Lupus La protein (C44E4.4), Caenorhabditis elegans

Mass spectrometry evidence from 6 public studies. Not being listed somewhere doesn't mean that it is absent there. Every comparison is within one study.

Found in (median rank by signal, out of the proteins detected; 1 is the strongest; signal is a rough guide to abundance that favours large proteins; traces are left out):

larva; #240 of 3300 (1 study)
whole body; #320 of 5100 (3 studies, 290 to 330)
germline; #170 of 720 (1 study)
dauer larva; #430 of 3100 (1 study)

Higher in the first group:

whole L1 larvae of Caenorhabditis elegans (wild type N2) | UV-B (60 mJ/cm2, 6 h) vs mock treatment | 1.9× (n=5)
whole L1 larvae of Caenorhabditis elegans lin-52(n771) mutants | UV-B (60 mJ/cm2, 6 h) vs mock treatment | 1.8× (n=5)
whole daf-2(e1370) mutant Caenorhabditis elegans larvae | L3 larvae (exiting dauer) vs dauer larvae | 2.3× (n=3)
whole adult C. elegans worms | day 5 vs day 1 of adulthood, wild type | 1.6× (n=4)
whole adult Caenorhabditis elegans worms fed E. coli HT115 | ncl-1 RNAi vs control RNAi at adult day 12 | 1.7× (n=5)

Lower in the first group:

whole adult Caenorhabditis elegans worms fed E. coli HT115 | adult day 12 vs adult day 2, both control RNAi | 1.6× (n=5)